## Cell division cycle protein 48 (LOC100382880), Zea mays

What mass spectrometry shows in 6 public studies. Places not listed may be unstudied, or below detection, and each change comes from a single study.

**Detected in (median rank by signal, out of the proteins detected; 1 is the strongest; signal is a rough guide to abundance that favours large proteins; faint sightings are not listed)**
root: rank 320 of 1000 (3 studies, 23 to 2000)
embryo: rank 550 of 1700 (1 study)
leaf: rank 560 of 1500 (3 studies, 360 to 860)
callus: rank 840 of 1400 (1 study)

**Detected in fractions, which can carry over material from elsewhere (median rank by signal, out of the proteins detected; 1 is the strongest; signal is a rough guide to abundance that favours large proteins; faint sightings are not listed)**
root, soluble fraction: rank 270 of 1100 (1 study)

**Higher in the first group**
leaves of popcorn maize seedlings of the osmotic-sensitive inbred line 1877-3; PEG osmotic stress vs control in sensitive line: 1.7-fold (n=3)

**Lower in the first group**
callus induced in culture from immature zygotic embryos of maize Tuxpeño VS-535 vs immature zygotic embryos of maize Tuxpeño VS-535; callus induced from immature embryo (one month) vs immature embryo: 1.7-fold (n=3)